Proteins in nanovesicles isolated from Dendrobium officinale stem juice

Dendrobium officinale is a medicinal orchid whose stems are used in traditional Chinese medicine. Nanovesicles were isolated from juice pressed from its stems, and their proteins were separated by SDS-PAGE and identified by LC-MS/MS. Proteins were identified against sequences from a closely related Dendrobium species, so many carry locus codes rather than gene names.

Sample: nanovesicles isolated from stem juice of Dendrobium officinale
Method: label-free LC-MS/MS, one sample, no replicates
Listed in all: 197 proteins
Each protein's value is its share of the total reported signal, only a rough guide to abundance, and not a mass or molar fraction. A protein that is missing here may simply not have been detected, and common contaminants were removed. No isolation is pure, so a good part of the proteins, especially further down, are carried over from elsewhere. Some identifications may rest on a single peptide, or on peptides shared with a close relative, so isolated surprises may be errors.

Ribulose bisphosphate carboxylase large chain (rbcL) [A0A125R7B5]: 270000 ppm; Bulb-type lectin domain-containing protein (KFK09_028433) [A0A8T3A1X0]: 140000 ppm; Uncharacterized protein (KFK09_000019) [A0A8T3CA27]: 89000 ppm; Allene oxide synthase (KFK09_023237) [A0A8T3ALT5]: 85000 ppm; Ferritin (KFK09_016852) [A0A8T3B0J8]: 56000 ppm; Ferritin (KFK09_016853) [A0A8T3B186]: 36000 ppm; Elongation factor Tu (KFK09_012098) [A0A8T3BJW2]: 30000 ppm; Cytosol aminopeptidase domain-containing protein (KFK09_011908) [A0A8T3BFU3]: 20000 ppm; Glyceraldehyde-3-phosphate dehydrogenase (KFK09_001488) [A0A8T3C8A8]: 14000 ppm; Proteasome subunit alpha type (KFK09_013509) [A0A8T3B8Z7]: 13000 ppm; Ribulose bisphosphate carboxylase small subunit, chloroplastic (RBCS) [A0A8T3BI03]: 11000 ppm.
Proteasome subunit alpha type (KFK09_025920) [A0A8T3A5Z9]: 8900 ppm; Proteasome subunit alpha type (KFK09_018276) [A0A8T3AVJ7]: 7800 ppm; Proteasome subunit alpha type (KFK09_001463) [A0A8T3C9N5]: 7500 ppm; Alpha-mannosidase (KFK09_025654) [A0A8T3A5Z7]: 7400 ppm; Proteasome subunit beta type-1 (KFK09_028007) [A0A8T3A2C1]: 7300 ppm; Proteasome subunit beta (KFK09_017649) [A0A8T3B424]: 6700 ppm; Uncharacterized protein (KFK09_017641) [A0A8T3B331]: 6600 ppm; Proteasome subunit beta (KFK09_008675) [A0A8T3A0I9]: 6600 ppm; Proteasome subunit beta (KFK09_022548) [A0A8T3AIX2]: 6200 ppm; Proteasome subunit alpha type (KFK09_022252) [A0A8T3AP70]: 5600 ppm; Malate dehydrogenase (KFK09_008129) [A0A8T3BYF7]: 5500 ppm.
phosphoglycerate mutase (2,3-diphosphoglycerate-independent) (KFK09_006793) [A0A8T3BSJ5]: 5300 ppm; Superoxide dismutase (KFK09_000015) [A0A8T3C7P1]: 5000 ppm; Small ribosomal subunit protein uS8c (KFK09_023439) [A0A8T3AM86]: 4900 ppm; ATP synthase subunit alpha, chloroplastic (atpA) [A0A125R7B2]: 4800 ppm; Subtilisin-like protease (KFK09_024690) [A0A8T3AFH7]: 4300 ppm; Peroxidase (KFK09_013901) [A0A8T3B8I7]: 4300 ppm; phosphopyruvate hydratase (KFK09_007671) [A0A8T3BUR5]: 4100 ppm; Chlorophyll a-b binding protein, chloroplastic (KFK09_005584) [A0A8T3BYQ0]: 3900 ppm; Proteasome subunit alpha type (KFK09_010277) [A0A8T3BLQ5]: 3600 ppm; Proteasome subunit beta (KFK09_020760) [A0A8T3AM76]: 3600 ppm; Uncharacterized protein (KFK09_009997) [A0A8T3BLM5]: 3500 ppm.
Proteasome subunit alpha type (KFK09_017121) [A0A8T3B1N1]: 3400 ppm; Beta-glucosidase (KFK09_023465) [A0A8T3ALN1]: 3300 ppm; Fructose-bisphosphate aldolase (KFK09_000708) [A0A8T3CCA4]: 3200 ppm; Phosphoglycerate kinase (KFK09_013314) [A0A8T3B700]: 3200 ppm; H(+)-exporting diphosphatase (KFK09_013009) [A0A8T3BJD7]: 3100 ppm; 5-methyltetrahydropteroyltriglutamate--homocysteine S-methyltransferase (KFK09_020781) [A0A8T3AN65]: 3000 ppm; Subtilisin-like protease (KFK09_013817) [A0A8T3BE27]: 3000 ppm; Subtilisin-like protease (KFK09_024693) [A0A8T3AK01]: 3000 ppm; Proteasome subunit beta (KFK09_016165) [A0A8T3AZY8]: 3000 ppm; V-type proton ATPase catalytic subunit A (KFK09_023427) [A0A8T3AL13]: 2700 ppm; Aspartate aminotransferase (KFK09_005338) [A0A8T3C0N8]: 2400 ppm.
Proteasome subunit alpha type (KFK09_000105) [A0A8T3C7Y0]: 2000 ppm; Ubiquitin-like domain-containing protein (KFK09_002595) [A0A8T3C4A0]: 2000 ppm; Lipoxygenase (KFK09_004376) [A0A8T3C094]: 2000 ppm; Clp R domain-containing protein (KFK09_026770) [A0A8T3A7R5]: 1900 ppm; NmrA-like domain-containing protein (KFK09_004747) [A0A8T3BX79]: 1900 ppm; Proteasome subunit beta type-3 (KFK09_026583) [A0A8T3A943]: 1900 ppm; Aspartyl aminopeptidase (KFK09_005455) [A0A8T3C116]: 1800 ppm; Malate dehydrogenase (KFK09_027795) [A0A8T3A1N8]: 1800 ppm; Vacuolar proton pump subunit B (KFK09_024227) [A0A8T3AC29]: 1800 ppm; Allene oxide synthase (KFK09_013785) [A0A8T3BA19]: 1800 ppm; Histone H4 (KFK09_004442) [A0A8T3AZB5]: 1700 ppm.
Proteasome subunit beta (KFK09_012863) [A0A8T3BKK8]: 1500 ppm; Lipocalin/cytosolic fatty-acid binding domain-containing protein (KFK09_006169) [A0A8T3BSV0]: 1500 ppm; Amidohydrolase-related domain-containing protein (KFK09_029114) [A0A8T3A531]: 1500 ppm; Clp R domain-containing protein (KFK09_027527) [A0A8T3AB79]: 1400 ppm; Lipocalin/cytosolic fatty-acid binding domain-containing protein (KFK09_026339) [A0A8T3A7X0]: 1400 ppm; DJ-1/PfpI domain-containing protein (KFK09_018697) [A0A8T3AWN9]: 1200 ppm; Annexin (KFK09_013763) [A0A8T3B8C9]: 1100 ppm; Uncharacterized protein (KFK09_023568) [A0A8T3ACD1]: 1100 ppm; Uncharacterized protein (KFK09_026829) [A0A8T3A7N2]: 1100 ppm; Aspartic proteinase (KFK09_005581) [A0A8T3C1D2]: 1000 ppm; Uncharacterized protein (KFK09_010702) [A0A8T3BAN0]: 1000 ppm.
RRM Nup35-type domain-containing protein (KFK09_026484) [A0A8T3AD00]: 1000 ppm; isoleucine--tRNA ligase (KFK09_020991) [A0A8T3AMH9]: 990 ppm; Alpha-1,4 glucan phosphorylase (KFK09_021658) [A0A8T3AP59]: 990 ppm; Protein translocase subunit SecA (KFK09_012420) [A0A8T3BKR2]: 960 ppm; Pectinesterase inhibitor domain-containing protein (KFK09_027449) [A0A8T3AAR8]: 900 ppm; Catalase (KFK09_018810) [A0A8T3AVE9]: 900 ppm; Histone H2A (KFK09_006648) [A0A8T3BSZ9]: 900 ppm; Triosephosphate isomerase (KFK09_001032) [A0A8T3CES0]: 880 ppm; Glutathione reductase (KFK09_006096) [A0A8T3BQD7]: 880 ppm; S-(hydroxymethyl)glutathione dehydrogenase (KFK09_001328) [A0A8T3CAJ5]: 860 ppm; Adenylosuccinate lyase (KFK09_011512) [A0A8T3BG02]: 860 ppm.
1-phosphatidylinositol 4-kinase (KFK09_012304) [A0A8T3BF38]: 850 ppm; Ferredoxin--NADP reductase, chloroplastic (KFK09_009919) [A0A8T3BIE7]: 820 ppm; Uncharacterized protein (KFK09_017549) [A0A8T3B7N3]: 780 ppm; Heat shock protein 70 (KFK09_010443) [A0A8T3BA16]: 770 ppm; carbamoyl-phosphate synthase (glutamine-hydrolyzing) (KFK09_011501) [A0A8T3BFZ1]: 760 ppm; MD-2-related lipid-recognition domain-containing protein (KFK09_002684) [A0A8T3C7T8]: 760 ppm; Tr-type G domain-containing protein (KFK09_021644) [A0A8T3APT1]: 750 ppm; F-box domain-containing protein (KFK09_026682) [A0A8T3A8U5]: 720 ppm; Uncharacterized protein (KFK09_029152) [A0A8T3A5N4]: 690 ppm; RRM domain-containing protein (KFK09_019984) [A0A8T3ARM7]: 690 ppm; GDSL esterase/lipase (KFK09_003589) [A0A8T3C2Z9]: 680 ppm.
UTP--glucose-1-phosphate uridylyltransferase (KFK09_001561) [A0A8T3C571]: 670 ppm; Thioredoxin-like fold domain-containing protein (KFK09_013028) [A0A8T3BGU4]: 650 ppm; non-reducing end alpha-L-arabinofuranosidase (KFK09_012288) [A0A8T3BKD0]: 630 ppm; Plasma membrane-associated cation-binding protein 1 (KFK09_003743) [A0A8T3BYH9]: 610 ppm; Triosephosphate isomerase, chloroplastic (KFK09_009906) [A0A8T3BIQ4]: 590 ppm; Glucose-6-phosphate isomerase (KFK09_017994) [A0A8T3AT40]: 570 ppm; Tubulin alpha chain (KFK09_004355) [A0A8T3C590]: 560 ppm; Proteasome subunit alpha type (KFK09_007826) [A0A8T3BY82]: 530 ppm; Photosystem I P700 chlorophyll a apoprotein A1 (psaA) [A0A125R7A2]: 510 ppm; Glyceraldehyde-3-phosphate dehydrogenase (KFK09_005157) [A0A8T3BXG8]: 490 ppm; Nucleoside diphosphate kinase (KFK09_007622) [A0A8T3BX18]: 490 ppm.
Arginase (KFK09_007973) [A0A8T3BY39]: 480 ppm; Uncharacterized protein (KFK09_009768) [A0A8T3BKN4]: 480 ppm; Pyrophosphate--fructose 6-phosphate 1-phosphotransferase subunit alpha (PFP-ALPHA) [A0A8T3BFY7]: 480 ppm; Alpha-mannosidase (KFK09_009540) [A0A8T3BN24]: 480 ppm; Beta-mannosidase (KFK09_002389) [A0A8T3C3L2]: 470 ppm; V-type proton ATPase subunit a (KFK09_007695) [A0A8T3BXV2]: 460 ppm; Aminotransferase class I/classII domain-containing protein (KFK09_011915) [A0A8T3BG80]: 430 ppm; Amidohydrolase-related domain-containing protein (KFK09_012330) [A0A8T3BKG6]: 430 ppm; V-type proton ATPase subunit E (KFK09_003588) [A0A8T3C0N2]: 420 ppm; Glutathione reductase (KFK09_004270) [A0A8T3C3L1]: 410 ppm; oligopeptidase A (KFK09_010756) [A0A8T3BAX4]: 410 ppm.
Uncharacterized protein (KFK09_010869) [A0A8T3BGU1]: 390 ppm; Glutamate carboxypeptidase 2 (KFK09_019746) [A0A8T3ARV1]: 380 ppm; Uncharacterized protein (KFK09_014193) [A0A8T3BEZ8]: 380 ppm; Desiccation-related protein PCC13-62 (KFK09_008444) [A0A8T3BL61]: 380 ppm; Catalase (KFK09_028881) [A0A8T3A4S2]: 360 ppm; Histone H2B (KFK09_021522) [A0A8T3AQB5]: 360 ppm; Enoyl reductase (ER) domain-containing protein (KFK09_025274) [A0A8T3AFQ5]: 350 ppm; Uncharacterized protein (KFK09_000534) [A0A8T3CBT5]: 340 ppm; Puromycin-sensitive aminopeptidase (KFK09_009980) [A0A8T3BL99]: 340 ppm; Enoyl reductase (ER) domain-containing protein (KFK09_008833) [A0A8T3BLU1]: 340 ppm; Superoxide dismutase (KFK09_010628) [A0A8T3BG56]: 310 ppm.
Fructose-bisphosphate aldolase (KFK09_022389) [A0A8T3AJZ3]: 300 ppm; Germin-like protein (KFK09_012228) [A0A8T3BK67]: 290 ppm; DNA polymerase (KFK09_022420) [A0A8T3AIR9]: 290 ppm; FAD-binding PCMH-type domain-containing protein (KFK09_020725) [A0A8T3ALP7]: 280 ppm; Aspartic proteinase (KFK09_012217) [A0A8T3BHA0]: 260 ppm; Enoyl reductase (ER) domain-containing protein (KFK09_008403) [A0A8T3BPD3]: 260 ppm; Uncharacterized protein (KFK09_024688) [A0A8T3AEF7]: 260 ppm; Glucose-6-phosphate isomerase (KFK09_003930) [A0A8T3BZ08]: 250 ppm; Glycine cleavage system P protein (KFK09_024225) [A0A8T3ADH8]: 250 ppm; Leucine-rich repeat-containing N-terminal plant-type domain-containing protein (KFK09_007027) [A0A8T3BSZ0]: 240 ppm; Amine oxidase (KFK09_027999) [A0A8T3A282]: 220 ppm.
Peptidase S9 prolyl oligopeptidase catalytic domain-containing protein (KFK09_019990) [A0A8T3AS13]: 210 ppm; Pyruvate, phosphate dikinase (KFK09_029291) [A0A8T3A4T3]: 190 ppm; Saposin B-type domain-containing protein (KFK09_000752) [A0A8T3CET2]: 190 ppm; 60S ribosomal protein L11 (KFK09_015807) [A0A8T3B8C5]: 190 ppm; Formate dehydrogenase, mitochondrial (KFK09_003368) [A0A8T3C018]: 190 ppm; Glutamate dehydrogenase (KFK09_002638) [A0A8T3C7E7]: 190 ppm; V-ATPase proteolipid subunit C-like domain-containing protein (KFK09_007926) [A0A8T3BXV0]: 180 ppm; Uncharacterized protein (KFK09_024689) [A0A8T3AEQ2]: 180 ppm; RuBisCO large subunit-binding protein subunit beta, chloroplastic (KFK09_010555) [A0A8T3BDB3]: 170 ppm; 14-3-3 domain-containing protein (KFK09_008963) [A0A8T3BM53]: 170 ppm; beta-galactosidase (KFK09_003868) [A0A8T3C474]: 170 ppm.
FAD/NAD(P)-binding domain-containing protein (KFK09_025721) [A0A8T3A6D5]: 170 ppm; 5-methyltetrahydropteroyltriglutamate--homocysteine S-methyltransferase (KFK09_002616) [A0A8T3C6V5]: 160 ppm; Leucine-rich repeat-containing N-terminal plant-type domain-containing protein (KFK09_007040) [A0A8T3BT86]: 160 ppm; Protein kinase domain-containing protein (KFK09_025639) [A0A8T3A5Q4]: 160 ppm; Uncharacterized protein (KFK09_000018) [A0A8T3C7C3]: 160 ppm; Chlorophyll a-b binding protein, chloroplastic (KFK09_015623) [A0A8T3B6I3]: 150 ppm; Photosystem II CP47 reaction center protein (psbB) [A0A125R7B1]: 150 ppm; Phospholipase D (KFK09_004787) [A0A8T3BXB6]: 150 ppm; Beta-galactosidase (KFK09_001363) [A0A8T3C4S4]: 140 ppm; Glutamine synthetase (KFK09_004178) [A0A8T3BZL9]: 140 ppm; Aldehyde dehydrogenase domain-containing protein (KFK09_006340) [A0A8T3BTH0]: 140 ppm.
ATP synthase subunit beta, chloroplastic (atpB) [A0A1B2FZT7]: 130 ppm; DNA helicase (KFK09_025981) [A0A8T3A732]: 120 ppm; Photosystem I P700 chlorophyll a apoprotein A2 (psaB) [A0A1B2FZU7]: 120 ppm; Glyceraldehyde-3-phosphate dehydrogenase (KFK09_017818) [A0A8T3AV55]: 120 ppm; Saposin B-type domain-containing protein (KFK09_006756) [A0A8T3BVB7]: 120 ppm; Dihydrolipoyl dehydrogenase (KFK09_011448) [A0A8T3BCN4]: 110 ppm; Bet v I/Major latex protein domain-containing protein (KFK09_002111) [A0A8T3CBD6]: 110 ppm; Alpha-1,4 glucan phosphorylase (KFK09_002288) [A0A8T3C7D6]: 110 ppm; BTB/POZ and MATH domain-containing protein 3 (KFK09_021613) [A0A8T3ARN1]: 110 ppm; Pullulanase 1, chloroplastic (KFK09_009998) [A0A8T3BP56]: 110 ppm; Phospholipase D (KFK09_011865) [A0A8T3BG35]: 110 ppm.
Enoyl reductase (ER) domain-containing protein (KFK09_026920) [A0A8T3A9D4]: 110 ppm; Reverse transcriptase domain-containing protein (KFK09_026511) [A0A8T3A8Y4]: 110 ppm; NAD(P)-binding domain-containing protein (KFK09_012771) [A0A8T3BK86]: 100 ppm; Bet v I/Major latex protein domain-containing protein (KFK09_010523) [A0A8T3BBZ2]: 100 ppm; thioredoxin-dependent peroxiredoxin (KFK09_023238) [A0A8T3AM72]: 100 ppm; mannan endo-1,4-beta-mannosidase (KFK09_000896) [A0A8T3CG29]: 95 ppm; 6,7-dimethyl-8-ribityllumazine synthase (KFK09_022544) [A0A8T3AJ21]: 93 ppm; Allene oxide synthase (KFK09_023035) [A0A8T3AL59]: 92 ppm; 14-3-3 domain-containing protein (KFK09_021805) [A0A8T3AHF8]: 88 ppm; Chlorophyll a-b binding protein, chloroplastic (KFK09_025526) [A0A8T3AFM4]: 87 ppm; Uncharacterized protein (KFK09_019991) [A0A8T3ASJ2]: 81 ppm.
Aminopeptidase (KFK09_027886) [A0A8T3A1X8]: 78 ppm; Peptidase M16C associated domain-containing protein (KFK09_013239) [A0A8T3B8D5]: 77 ppm; 4-hydroxy-4-methyl-2-oxoglutarate aldolase (KFK09_001710) [A0A8T3C5W1]: 77 ppm; Protein kinase domain-containing protein (KFK09_021380) [A0A8T3AP35]: 75 ppm; Formamidase (KFK09_021315) [A0A8T3AQ18]: 74 ppm; Uncharacterized protein (KFK09_010445) [A0A8T3BFN3]: 70 ppm; Uncharacterized protein (KFK09_000535) [A0A8T3CBD2]: 66 ppm; Malic enzyme (KFK09_022802) [A0A8T3AQW9]: 65 ppm; Trichome birefringence-like N-terminal domain-containing protein (KFK09_022640) [A0A8T3AJY4]: 65 ppm; GDSL esterase/lipase (KFK09_012181) [A0A8T3BI49]: 65 ppm; Serine hydroxymethyltransferase (KFK09_005378) [A0A8T3C0S9]: 65 ppm.
Small ribosomal subunit protein uS7c (KFK09_002795) [A0A8T3C854]: 61 ppm; 40S ribosomal protein S3 (KFK09_024658) [A0A8T3AEC8]: 59 ppm; S5 DRBM domain-containing protein (KFK09_004386) [A0A8T3C0A6]: 53 ppm; X8 domain-containing protein (KFK09_016190) [A0A8T3AYP2]: 52 ppm; Calreticulin (KFK09_012617) [A0A8T3BHW2]: 49 ppm; DNA helicase (KFK09_024563) [A0A8T3AE67]: 42 ppm; Glutamine amidotransferase type-2 domain-containing protein (KFK09_007412) [A0A8T3BUA2]: 42 ppm; 40S ribosomal protein S23 (KFK09_007370) [A0A8T3BU55]: 42 ppm; Peroxygenase (KFK09_005646) [A0A8T3BYV8]: 41 ppm; Glutamate dehydrogenase (KFK09_019381) [A0A8T3AQ24]: 41 ppm.

The Rubisco large chain leads the list, followed by a bulb-type lectin, an uncharacterized protein, allene oxide synthase (an enzyme of jasmonate synthesis) and two ferritins. Many alpha and beta subunits of the 20S proteasome are present, a complex that often sediments alongside vesicles. Chloroplast proteins such as Rubisco, the chloroplast ATP synthase alpha subunit and a chlorophyll a-b binding protein indicate that vesicles made from crushed tissue carry material from broken cells and are not purely extracellular.